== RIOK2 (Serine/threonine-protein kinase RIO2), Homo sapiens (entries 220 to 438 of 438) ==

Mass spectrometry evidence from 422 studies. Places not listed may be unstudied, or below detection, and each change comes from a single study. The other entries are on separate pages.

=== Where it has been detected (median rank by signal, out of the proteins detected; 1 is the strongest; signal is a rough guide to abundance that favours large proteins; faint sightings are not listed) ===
• WM239A cells — no. 4800 of 7200 (1 study)
• mobilized peripheral blood CD34+ cells — no. 5200 of 8300 (1 study)
• Merkel cell carcinoma xenograft tumor (Homo sapiens with Mus musculus) — no. 5900 of 11000 (1 study)
• OVCAR-3 cells — no. 5300 of 8700 (2 studies, 4600 to 6000)
• TEX cells — no. 4700 of 6800 (1 study)
• MEG-01 cells — no. 5000 of 7400 (1 study)
• SW1463 cells — no. 5400 of 8600 (1 study)
• U-87 MG cells — no. 5200 of 7900 (2 studies, 5100 to 5200)
• CD34+ hematopoietic stem/progenitor cells — no. 4900 of 7000 (1 study)
• SEM cells — no. 5400 of 8100 (1 study)
• kidney endothelial cells — no. 5500 of 8500 (1 study)
• glioblastoma cells — no. 5600 of 8700 (2 studies, 4500 to 6600)
• HUVEC — no. 5500 of 8500 (3 studies, 4300 to 6200)
• KYSE-270 cells — no. 5500 of 8300 (1 study)
• induced neurons — no. 5400 of 8100 (2 studies, 4400 to 6500)
• lung endothelial cells — no. 5600 of 8500 (1 study)
• cardiac endothelial cells — no. 5600 of 8400 (1 study)
• liver endothelial cells — no. 5700 of 8400 (1 study)
• blood outgrowth endothelial cells — no. 5700 of 8300 (1 study)
• SNU-C5 cells (Homo sapiens with Escherichia coli) — no. 6100 of 9100 (1 study)
• D283 Med cells — no. 6600 of 9600 (1 study)
• colorectal tumor — no. 7000 of 10000 (1 study)

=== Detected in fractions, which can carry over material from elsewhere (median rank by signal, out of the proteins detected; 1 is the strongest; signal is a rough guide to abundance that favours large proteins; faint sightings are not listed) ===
• fibroblasts, cytosol — no. 1300 of 6100 (1 study)
• fibroblasts, cytosol (Homo sapiens with Murine respirovirus) — no. 1300 of 5900 (1 study)
• HEK293F cells, cytoplasm — no. 1600 of 5700 (1 study)

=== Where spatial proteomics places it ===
• proteasome — Flp-In 293 cells, A549 cells
• cytosol, including cytoskeleton — HCC827 cells, MCF7 cells, NCI-H322 cells

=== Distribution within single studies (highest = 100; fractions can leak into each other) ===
• thyroid cancer cells 100, kidney cancer cell lines 93, pleura cancer cell lines 83, haematopoietic and lymphoid cancer cell lines 69, down to autonomic ganglia cancer cell lines 27
• HCC1187 cells 100, BT-549 cells 89, SK-BR-3 cells 88, HCC1954 cells 69, down to HCC70 cells 46
• embryonic stem cells 100, foreskin fibroblasts 82, embryoid bodies 50
• EOL-1 cells 100, U-937 cells 72, SD-1 cells 63, OCI-AML5 cells 50, down to PL-21 cells 14
• ALL-PO cells 100, 380 cells 80, Jurkat cells 76, Kasumi-10 cells 76, down to COG-LL-394h cells 31
• Jurkat cells 100, HEK293T cells 90, CAL-33 cells 55, SK-N-AS cells 48
• HCT116 cells 100, HEK293T cells 90, RPE1 cells 75, U2OS cells 56
• HLF cells 100, HLE cells 66, SNU-182 cells 54, HepG2 cells 46, down to Hep3B cells 18
• BLM cells 100, K562 cells 77, SK-MEL-2 cells 75, LPS141 cells 66, down to MCF7 cells 28
• MIA PaCa-2 cells 100, AsPC-1 cells 38, SW1990 cells 16, PANC-1 cells 13, down to HPAC cells 7
• K562 cells 100, HEK293 cells 48, MCF7 cells 40, U2OS cells 27, down to LNCaP cells 8
• K562 cells 100, NOMO-1 cells 53, MOLM-16 cells 38
• fractions of HEK293T cells: whole 100, microsomes 71, SEC61b-positive ER membrane vesicles 45

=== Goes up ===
• A922500 (DGAT1 inhibitor, 72 h) vs untreated — human A375 melanoma cells — 1.7x (n=3)
• EBV infection (2 days) vs uninfected — primary B cells isolated from human peripheral blood and cultured — 3x (n=3)
• EBV infection (4 days) vs uninfected — primary B cells isolated from human peripheral blood and cultured — 2.7x (n=3)
• EBV infection (7 days) vs uninfected — primary B cells isolated from human peripheral blood and cultured — 2.6x (n=3)
• EBV infection (14 days) vs uninfected — primary B cells isolated from human peripheral blood and cultured — 2.4x (n=3)
• EBV infection (28 days) vs uninfected — primary B cells isolated from human peripheral blood and cultured — 1.8x (n=3)
• CD44 siRNA knockdown vs control — human BT-20 breast cancer cells — 1.4x (n=3)
• heat shock vs control — crude chromatin fraction of human HEK293 cells — 1.7x (n=3)
• heat shock followed by recovery vs control — crude chromatin fraction of human HEK293 cells — 1.9x (n=3)
• AAV5 triple transfection (72 h) vs mock transfection — human FreeStyle 293-F (HEK293) suspension cells — 2.6x (n=3)
• chronic heat stress 39 °C for 1 day vs 37 °C, wild type — human HEK293T cells — 1.8x (n=3)
• MG132 vs DMSO in complete medium — human HEK293T cells — 1.9x (n=4)
• MVA infection with cytosine arabinoside (18 h) vs mock-infected — human HFFF-TERT telomerase-immortalised foreskin fibroblasts — 1.6x (n=2)
• iPSC 201B7 vs parental dermal fibroblasts — human induced pluripotent stem cells 201B7 vs human dermal fibroblasts HDF1388 in culture — 1.6x (n=3)
• CDS2 knockout vs control sgRNA — human K562 leukemia cells — 1.8x (n=4)
• stimulation (anti-CD3/CD28, IL-12, IL-18, 18 h) vs IL-2 only — IL-2 expanded human MAIT cells isolated from blood and cultured — 2.2x (n=4)
• IGF1 supplementation vs none, day 3 of differentiation — primary human myotubes differentiated in culture from skeletal muscle myoblasts in serum-free medium — 1.9x (n=4)
• 12 h after enzymatic dissociation vs undissociated monolayer — human induced pluripotent stem cell-derived retinal pigment epithelium monolayers — 1.5x (n=3)
• 48 h after enzymatic dissociation vs undissociated monolayer — human induced pluripotent stem cell-derived retinal pigment epithelium monolayers — 1.4x (n=3)
• VZV infection (48 h) vs uninfected — human SK-N-BE2 neuroblastoma cells — 1.9x (n=12)
• MVA infection (12 h) vs mock-infected (12 h) — PMA-differentiated human THP-1 macrophages — 1.4x (n=2)
• MVA infection with cytosine arabinoside (12 h) vs mock-infected (12 h) — PMA-differentiated human THP-1 macrophages — 1.4x (n=2)

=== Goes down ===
• 22Rv1 prostate cancer cells vs benign RWPE-1 cells, both in MEM — human 22Rv1 prostate cancer cells vs human RWPE-1 benign prostate epithelial cells — 1.5x (n=3)
• vemurafenib (24 h) vs untreated — human A375 melanoma cells — 1.5x (n=3)
• SARS-CoV-2 infection (24 h) vs mock — human A549-ACE2 cells — 1.8x (n=4)
• adrenocortical tumour vs normal adrenal tissue — adrenal gland tissue from children — 2.1x (n=32)
• 100 µM paraquat (24 h) vs untreated — primary human brain microvascular endothelial cells expanded in culture — 2.1x (n=3)
• KIF3A knockdown vs control siRNA — human BT-12 atypical teratoid/rhabdoid tumor cells — 2.2x (n=4)
• BT-549 triple-negative breast cancer cells vs non-tumorigenic MCF-10A cells — human BT-549 breast cancer cells vs human MCF-10A breast epithelial cells — 3.5x (n=9)
• tazemetostat vs DMSO, wild-type HIV-1 infection — human CD4+ T cells infected in vitro with wild-type HIV-1 — 2x (n=6)
• doxycycline-induced EWSR1-FLI1 knockdown vs untreated — human CHLA-10 Ewing sarcoma cells with doxycycline-inducible EWSR1-FLI1 shRNA — 1.6x (n=3)
• cortical organoids (IDMA medium) vs undifferentiated iPSCs — 10-week cortical organoids differentiated from human induced pluripotent stem cells vs human induced pluripotent stem cells (UCLiOO017-A-1 line) — quantified only in iPSC (n=3)
• Torin vs DMSO — cultured human cells (FamC set) — 1.5x (n=4)
• Torin vs DMSO — cultured human cells (FamB set) — 1.5x (n=4)
• cysteine vs untreated — human cultured cells — 1.9x (n=3)
• 14 days of differentiation (PBS) vs undifferentiated — human neural stem cells differentiated in culture for 14 days vs human neural stem cells in culture — 2.4x (n=3)
• embryoid body differentiation vs undifferentiated stem cells — embryoid bodies differentiated from human H9 embryonic stem cells vs human H9 embryonic stem cells — 1.6x (n=3)
• embryoid body differentiation vs undifferentiated stem cells — embryoid bodies differentiated from human HS980 embryonic stem cells vs human HS980 embryonic stem cells — 2x (n=3)
• YRDC knockdown vs control knockdown, both in high threonine medium — human GSC456 glioblastoma stem cells — 1.4x (n=4)
• gefitinib-resistant HCC827/GR vs parental HCC827 — human HCC827 lung adenocarcinoma cells — 1.8x (n=3)
• MRPS27 knockout vs wild type — human HEK293 cells — 2.1x (n=4)
• MRPS31 knockout vs wild type — human HEK293 cells — quantified only in wild-type (n=4)
• HA-tagged Orf9b expression vs mock, in wild-type cells — human HEK293 cells grown on galactose medium — quantified only in WT mock (n=4)
• BI03058451 (1 µM, 24 h) vs DMSO — human HEK293 cells — 2x (n=3)
• cycloheximide (100 µg/ml, 24 h) vs DMSO — human HEK293 cells — 1.9x (n=3)
• CC-885 (1 µM, 24 h) vs DMSO — human HEK293 cells — 2.1x (n=3)
• COX6B1 knockout vs wild type — human HEK293 cells — 1.6x (n=3)
• hypoxia (1% O2, 1 week) vs normoxia (21% O2) — human HEK293 wild-type cells — 2.6x (n=3)
• doxycycline-induced SPG7 E409Q vs uninduced (DMSO) — human HEK cells with inducible His-tagged SPG7 — 1.6x (n=5)
• chronic heat stress 39 °C for 1 day vs 37 °C, Hsp90β knockout — human HEK293T cells — 1.9x (n=3)
• chronic heat stress 39 °C for 4 days vs 37 °C, Hsp90β knockout — human HEK293T cells — 2.3x (n=3)
• DMAC1 knockout vs wild type — human HEK293T cells — 2.5x (n=3)
• NDUFA8 knockout vs wild type — human HEK293T cells — 1.7x (n=3)
• NDUFAF4 knockout vs wild type — human HEK293T cells — 1.6x (n=3)
• NDUFB10 knockout vs wild type — human HEK293T cells — 1.6x (n=3)
• TIMMDC1 knockout vs wild type — human HEK293T cells — 1.7x (n=3)
• cysteine-free medium vs complete medium (24 h) — human HEK293T cells — 2.2x (n=4)
• PNPLA3-I148M vs wild-type PNPLA3 — human Hep3B hepatoma cells with endogenous PNPLA3 (HiBiT-tagged) — 1.3x (n=8)
• RSL3 vs vehicle (DMSO) — human HT-1080 fibrosarcoma cells — 1.3x (n=3)
• PHD2 and GSTP1 double knockout vs control — human HT29 colorectal cancer cells — 1.6x (n=3)
• replicative senescent vs proliferative, both ATP-supplemented — NP-40-soluble fraction of human IMR90 lung fibroblasts — 1.5x (n=4)
• Inflachromene (5 days) vs untreated — proliferative early-passage human IMR90 lung fibroblasts — 1.7x (n=3)
• induced hepatocytes vs iPSCs, both control — induced hepatocytes differentiated from human iPSCs in culture vs human induced pluripotent stem cells — 6.9x (n=5)
• Ngn2-induced neurons (18 days) vs hiPSCs — human hiPSC-derived Ngn2-induced neurons vs human hiPSCs — 4.6x (n=2)
• day 2 vs day 0 of neuronal differentiation — H9 human embryonic stem cells differentiating into induced neurons by NGN2 induction — 1.4x (n=2)
• day 8 vs day 0 of neuronal differentiation — H9 human embryonic stem cells differentiating into induced neurons by NGN2 induction — 1.9x (n=2)
• day 10 vs day 0 of neuronal differentiation — H9 human embryonic stem cells differentiating into induced neurons by NGN2 induction — 2.3x (n=2)
• day 12 vs day 0 of neuronal differentiation — H9 human embryonic stem cells differentiating into induced neurons by NGN2 induction — 2.3x (n=2)
• day 7 of neuronal induction vs undifferentiated iPSCs — human iPSC-derived cells carrying doxycycline-inducible NGN2, cultured feeder-free — 5.3x (n=3)
• day 14 of neuronal induction vs undifferentiated iPSCs — human iPSC-derived cells carrying doxycycline-inducible NGN2, cultured feeder-free — 4.6x (n=3)
• day 60 vs day 5 of maturation, wild type — human iPSC-derived cardiomyocytes — 3x (n=3)
• day 17 of differentiation vs day 0 — human induced pluripotent stem cells differentiated into keratinocytes in culture — 3.2x (n=5)
• day 7 of neuronal differentiation vs undifferentiated iPSCs — human KOLF2.1J iPSCs differentiated into neurons in culture — 2.2x (n=5)
• day 10 of neuronal differentiation vs undifferentiated iPSCs — human KOLF2.1J iPSCs differentiated into neurons in culture — 2.9x (n=5)
• day 14 of neuronal differentiation vs undifferentiated iPSCs — human KOLF2.1J iPSCs differentiated into neurons in culture — 4.3x (n=5)
• day 21 of neuronal differentiation vs undifferentiated iPSCs — human KOLF2.1J iPSCs differentiated into neurons in culture — 5x (n=5)
• day 28 of neuronal differentiation vs undifferentiated iPSCs — human KOLF2.1J iPSCs differentiated into neurons in culture — 7.6x (n=5)
• day 3 vs day 0 of doxycycline-induced NGN3 differentiation — human NGN3-inducible iPSC-derived neurons (NGN3m line) differentiated in culture — 1.8x (n=3)
• day 5 vs day 0 of doxycycline-induced NGN3 differentiation — human NGN3-inducible iPSC-derived neurons (NGN3m line) differentiated in culture — 3.4x (n=3)
• day 5 vs day 3 of doxycycline-induced NGN3 differentiation — human NGN3-inducible iPSC-derived neurons (NGN3m line) differentiated in culture — 1.8x (n=3)
• day 7 of differentiation vs day 0 iPSCs — human Ff-I01 iPSCs differentiated into hepatocyte-like cells in 2D culture — 1.7x (n=3)
• day 9 of differentiation vs day 0 iPSCs — human Ff-I01 iPSCs differentiated into hepatocyte-like cells in 2D culture — 1.7x (n=3)
• day 11 of differentiation vs day 0 iPSCs — human Ff-I01 iPSCs differentiated into hepatocyte-like cells in 2D culture — 2.1x (n=3)
• day 13 of differentiation vs day 0 iPSCs — human Ff-I01 iPSCs differentiated into hepatocyte-like cells in 2D culture — 3.4x (n=3); this study has 2 more such comparisons
• apical-out suspension culture vs Matrigel culture, both in differentiation medium for 6 days — human jejunal enteroids derived from adult stem cells — 4.6x (n=4)
• PMA vs untreated, in SNORD127-inactivated cells — human K562 cells with SNORD127 gene inactivated — 2.9x (n=3)
• PMA vs untreated, in SNORD98-inactivated cells — human K562 cells with SNORD98 gene inactivated — 2.7x (n=4)
• PMA vs untreated, in SNORD91A-inactivated cells — human K562 cells with SNORD91A gene inactivated — 2.8x (n=4)
• imatinib-resistant ImR vs parental K562, both drug-free — human K562 chronic myeloid leukemia cells and their imatinib-resistant derivative ImR — 1.3x (n=4)
• differentiation day 4 (96 h) vs proliferating myoblasts (day -1) — immortalized human KM155C25 skeletal muscle satellite cells — 1.3x (n=3)
• 10 nM R1881 vs ethanol vehicle — human LNCaP cells grown in charcoal-stripped serum medium — 1.6x (n=3)
• compound T (48 h) vs DMSO — human LNCaP cells — 1.6x (n=3)
• long-term estrogen-deprived (LTED) cells in their own estrogen-free medium vs parental cells in normal medium — human MCF7 breast cancer cells — 1.9x (n=3)
• long-term estrogen deprivation vs parental regular medium — human MCF7 breast cancer cells — 2.3x (n=3)
• palbociclib (7 days) vs DMSO, in serum-containing medium — human MDA-MB-231 breast cancer cells — 2.5x (n=2)
• palbociclib (7 days) vs DMSO, serum-free medium for the last 24 h — human MDA-MB-231 breast cancer cells — 2x (n=3)
• radioresistant vs parental (radiosensitive) — human MDA-MB-231 triple-negative breast cancer cells — 2.4x (n=3)
• E14 (1 µM, 18 h) vs DMSO — human MM.1S multiple myeloma cells — 1.7x (n=4)
• 100 nM crenolanib vs DMSO control — human MOLM-14 acute myeloid leukemia cells — 1.3x (n=3)
• PRLX-93936 (500 nM, 6 h) vs DMSO — human PANC-1 pancreatic cancer cells — 1.6x (n=2)
• PRLX-93936 (500 nM, 10 h) vs DMSO — human PANC-1 pancreatic cancer cells — 1.7x (n=3)
• RMC-7977 (168 h) vs DMSO — human PANC-1 pancreatic cancer cells — 1.5x (n=3)
• day 59 duct-like organoids vs day 13 pancreatic progenitors — pancreatic cells differentiated in vitro from human embryonic stem cell line HUES8 — 1.3x (n=3)
• 5 uM brequinar (24 h) vs DMSO — human PaTu-8902 pancreatic cancer cells — 2.2x (n=3)
• 500 nM brequinar (7 days) vs DMSO — human PaTu-8902 pancreatic cancer cells — 3.5x (n=3)
• 5 uM brequinar (7 days) vs DMSO — human PaTu-8902 pancreatic cancer cells — 3.9x (n=3)
• 500 nM brequinar (24 h) vs DMSO — human PaTu-8988T pancreatic cancer cells — 1.5x (n=3)
• 5 uM brequinar (24 h) vs DMSO — human PaTu-8988T pancreatic cancer cells — 2.4x (n=3)
• diclofenac (6 h) vs untreated — primary human hepatocytes in culture — 1.9x (n=3)
• doxycycline-induced EWSR1-FLI1 knockdown vs untreated — human RD-ES Ewing sarcoma cells with doxycycline-inducible EWSR1-FLI1 shRNA — 1.7x (n=3)
• day 3 vs day 0 of neuronal induction, 2D culture — human ReNcell neural stem cells differentiated into neurons — 1.9x (n=2)
• day 8 vs day 0 of neuronal induction, 2D culture — human ReNcell neural stem cells differentiated into neurons — 2x (n=2)
• day 18 vs day 0 of neuronal induction, 2D culture — human ReNcell neural stem cells differentiated into neurons — 2.5x (n=2)
• day 3 vs day 0 of neuronal induction, 3D culture — human ReNcell neural stem cells differentiated into neurons — 1.5x (n=2)
• palbociclib 6 days vs 2 days — human RPE1 cells arrested in G1 with palbociclib — 1.4x (n=3)
• differentiated vs undifferentiated, wild type — human SH-SY5Y neuroblastoma cells — 1.6x (n=3)
• differentiation for 10 days vs undifferentiated, wild type — human SH-SY5Y neuroblastoma cells — 1.8x (n=3)
• 10-fold excess cysteine vs complete medium (24 h) — human SKBR3 cells — 1.6x (n=3)
• SW620 vs SW480 cells — human SW620 colorectal adenocarcinoma cells vs human SW480 colorectal adenocarcinoma cells — 1.9x (n=3)
• PMA-differentiated M0 macrophages vs undifferentiated THP-1 monocytes — PMA-differentiated human THP-1 macrophages vs human THP-1 cells — 2.1x (n=3)
• DON vs untreated — human U1 promonocytic cells latently infected with HIV-1 — 1.5x (n=3)
• DON plus prostratin vs untreated — human U1 promonocytic cells latently infected with HIV-1 — 1.6x (n=3)
• DON vs untreated — human U937 promonocytic cells — 2.5x (n=3)
• DON plus prostratin vs untreated — human U937 promonocytic cells — 2.2x (n=3)
• reconditioning with whole blood vs decellularized — tissue-engineered human veins — 2x (n=15)

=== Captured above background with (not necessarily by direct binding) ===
• SpCas9-Flag pull-down vs negative control pull-down — anti-FLAG pull-downs from human DU145 cells — 3.5x (n=3)
• wild-type FUBI-eS30-StHA pull-down vs HASt-GFP pull-down — StrepTactin pull-downs from human HEK293 Flp-In T-REx cells — quantified only in FUBI-eS30 WT (n=3)
• G73,74A FUBI-eS30-StHA pull-down vs HASt-GFP pull-down — StrepTactin pull-downs from human HEK293 Flp-In T-REx cells — quantified only in G73,74A mutant (n=3)
• G74V FUBI-eS30-StHA pull-down vs HASt-GFP pull-down — StrepTactin pull-downs from human HEK293 Flp-In T-REx cells — quantified only in G74V mutant (n=3)
• GFP-NRBP1 pull-down vs wild-type cells (no GFP), both treated with 0.5 M sorbitol for 30 min — anti-GFP pull-downs from human HEK293 cells — 2.6x (n=5, technical repeats)
• AMP-Rlig1 pull-down vs bead control, unstressed cells — pull-downs with recombinant AMP-Rlig1 from lysates of human HEK293 Rlig1-knockout cells vs pull-downs with beads alone from lysates of human HEK293 Rlig1-knockout cells — quantified only in AMP-Rlig1 (n=3)
• K57A-Rlig1 pull-down vs bead control, unstressed cells — pull-downs with recombinant K57A-Rlig1 from lysates of human HEK293 Rlig1-knockout cells vs pull-downs with beads alone from lysates of human HEK293 Rlig1-knockout cells — quantified only in K57A-Rlig1 (n=3)
• anti-CCT3 IP vs mock IgG IP, cytoplasmic fraction — pull-downs from the cytoplasmic fraction of DSP-crosslinked human HEK293-F cells — quantified only in cytoplasm CCT3 (n=4)
• GFP-WDFY2 pull-down vs GFP alone — GFP-Trap pull-downs from human hTERT-RPE1 cells stably expressing GFP-WDFY2 vs GFP-Trap pull-downs from human hTERT-RPE1 cells stably expressing GFP — quantified only in GFP-WDFY2 (n=3)
• miniTurbo-mCherry-p62 proximity labelling vs mCherry-p62 without miniTurbo — streptavidin pull-downs of biotinylated proteins from human RPE1 cells stably expressing mCherry-p62 — 3.3x (n=4)
• poly(I:C) vs poly(C) — nucleic acid affinity pull-downs from lysates of human THP-1 cells — 2.2x (n=4)

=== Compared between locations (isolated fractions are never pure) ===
• membrane/organelle fraction vs cytosol, resting cells — Homo sapiens CD4+ T cells — 2.2x lower (n=3)
• nuclear fraction vs cytoplasmic fraction — Homo sapiens HEK293F cells — 7.4x lower (n=4)
• microsomes vs cell lysate — human HEK293T cells expressing cleavable epitope-tagged SEC61b — 1.4x lower (n=3)
• HLE cells vs PH5CH hepatocytes — Homo sapiens — 2x higher (n=3)
• HUVECs vs iPSCs — Homo sapiens — 1.8x lower (n=3)
• hiPS cells vs HEK293 cells, both carrying inducible KRAB-dCas9 — Homo sapiens — 1.9x higher (n=3)

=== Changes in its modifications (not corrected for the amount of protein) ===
• S332 phosphorylation (Q9BVS4): SARS-CoV-2 infection (24 h) vs mock — human A549-ACE2 cells — 1.6x lower (n=3)
• S332 phosphorylation (Q9BVS4): activation for 18 h vs unstimulated — human Jurkat T cells — 1.5x lower (n=3)
• S332 phosphorylation (Q9BVS4): overnight delay vs direct processing, both snap-frozen — mononuclear cells from acute myeloid leukemia patient blood, snap-frozen — 3.3x lower (n=2)
• S337 phosphorylation (Q9BVS4): overnight delay vs direct processing, both snap-frozen — mononuclear cells from acute myeloid leukemia patient blood, snap-frozen — 5.6x lower (n=2)
• S337 phosphorylation (Q9BVS4): cisplatin for 24 h vs untreated, V5-CT45 cells — human OVCAR5 ovarian cancer cells — 1.9x lower (n=4)
• S337 phosphorylation (Q9BVS4): okadaic acid vs untreated — human retinal pigment epithelial cells — 1.4x lower (n=3)
• S337 phosphorylation (Q9BVS4): 2 µM rosiglitazone vs solvent control — differentiated human SGBS adipocytes at day 12 — 3.1x higher (n=4)
• S337 phosphorylation (Q9BVS4): 4 days vs 0 min of differentiation — human pluripotent stem cells differentiating into cerebral organoids — 1.3x lower (n=4)
• S337 phosphorylation (Q9BVS4): 8 days vs 0 min of differentiation — human pluripotent stem cells differentiating into cerebral organoids — 1.5x lower (n=4)
• S337 phosphorylation (Q9BVS4): MRTX1257 (72 h) vs DMSO — human SW837 colorectal cancer cells — 1.6x lower (n=4)
• S350 phosphorylation (Q9BVS4): activation for 6 h vs unstimulated — human Jurkat T cells — 3.3x lower (n=3)
• S350 phosphorylation (Q9BVS4): activation for 18 h vs unstimulated — human Jurkat T cells — 2.6x lower (n=3)
• S350 phosphorylation (Q9BVS4): MRTX1257 (24 h) vs DMSO — human MIA PaCa-2 pancreatic cancer cells — 1.6x lower (n=4)
• S350 phosphorylation (Q9BVS4): USP7 inhibitor (2 h) vs untreated — human retinal pigment epithelial cells — 1.6x lower (n=3)
• S350 phosphorylation (Q9BVS4): USP7 inhibitor (4 h) vs untreated — human retinal pigment epithelial cells — 1.5x lower (n=2)
• S350 phosphorylation (Q9BVS4): okadaic acid vs untreated — human retinal pigment epithelial cells — 1.3x lower (n=3)
• S369 phosphorylation (Q9BVS4): cisplatin for 24 h vs untreated, V5 control cells — human OVCAR5 ovarian cancer cells — 3x lower (n=4)
• S380 phosphorylation (Q9BVS4): CT45 siRNA vs control siRNA, untreated — human 59M ovarian cancer cells — 1.8x higher (n=4)
• S380 phosphorylation (Q9BVS4): monkeypox virus infection (24 h) vs mock — human foreskin fibroblast HFF-1 cells — 1.5x higher (n=5)
• S380 phosphorylation (Q9BVS4): 10% serum (10 min) vs untreated — human ML-1 cells — 22x lower (n=4)
• S380 phosphorylation (Q9BVS4): 4 days vs 0 min of differentiation — human pluripotent stem cells differentiating into cerebral organoids — 1.6x lower (n=4)
• S380 phosphorylation (Q9BVS4): 8 days vs 0 min of differentiation — human pluripotent stem cells differentiating into cerebral organoids — 1.8x lower (n=4)
• S382 phosphorylation (Q9BVS4): CT45 siRNA vs control siRNA, untreated — human 59M ovarian cancer cells — 1.9x higher (n=4)
• S382 phosphorylation (Q9BVS4): monkeypox virus infection (24 h) vs mock — human foreskin fibroblast HFF-1 cells — 1.5x higher (n=5)
• S382 phosphorylation (Q9BVS4): activation for 18 h vs unstimulated — human Jurkat T cells — 1.7x lower (n=3)
• S382 phosphorylation (Q9BVS4): 10% serum (10 min) vs untreated — human ML-1 cells — 9.6x lower (n=4)
• S382 phosphorylation (Q9BVS4): DYRK1B-SFB overexpression (doxycycline, 36 h) vs DYRK1B control line — human RPE1 epithelial cells — 1.4x lower (n=2)
• S382 and/or S385 phosphorylation (Q9BVS4): kinase-dead DYRK1A(K188R)-SFB vs wild-type DYRK1A-SFB overexpression — human RPE-1 retinal pigment epithelial cells — 1.5x lower (n=4)
• S412 phosphorylation (Q9BVS4): 30 min anti-IgM stimulation vs unstimulated, both with DMSO solvent — human BL-2 Burkitt lymphoma cells — 1.3x lower (n=2)
• S412 phosphorylation (Q9BVS4): okadaic acid vs untreated — human retinal pigment epithelial cells — 2.9x higher (n=3)
• S412 phosphorylation (Q9BVS4): hypertonic shock for 5 min vs untreated control — human WTC11 induced pluripotent stem cells in pluripotency medium — 3.9x lower (n=4)
• S442 phosphorylation (Q9BVS4): activation for 18 h vs unstimulated — human Jurkat T cells — 2x lower (n=3)
• S442 phosphorylation (Q9BVS4): cisplatin for 24 h vs untreated, V5 control cells — human OVCAR5 ovarian cancer cells — 2.7x lower (n=4)
• S442 phosphorylation (Q9BVS4): cisplatin for 24 h vs untreated, V5-CT45 cells — human OVCAR5 ovarian cancer cells — 2.6x lower (n=4)
• S442 phosphorylation (Q9BVS4): 2 µM rosiglitazone vs solvent control — differentiated human SGBS adipocytes at day 12 — 8.6x higher (n=4)
• Y366 phosphorylation (Q9BVS4): 30 min anti-IgM stimulation vs unstimulated, both with DMSO solvent — human BL-2 Burkitt lymphoma cells — 1.9x higher (n=2)